Pbdc1, Protein PBDC1 isoform X2, Mesocricetus auratus [A0A3Q0CA21]

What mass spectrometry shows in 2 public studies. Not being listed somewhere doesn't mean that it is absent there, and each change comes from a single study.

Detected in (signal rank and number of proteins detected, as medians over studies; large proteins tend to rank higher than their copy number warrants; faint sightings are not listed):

BHK-21 cells; #2400 of 7000 (1 study)
inferior colliculus; #2900 of 5000 (1 study)

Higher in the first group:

4 °C cold exposure vs 37 °C — hamster BHK-21 fibroblast cells — 1.6× (n=4)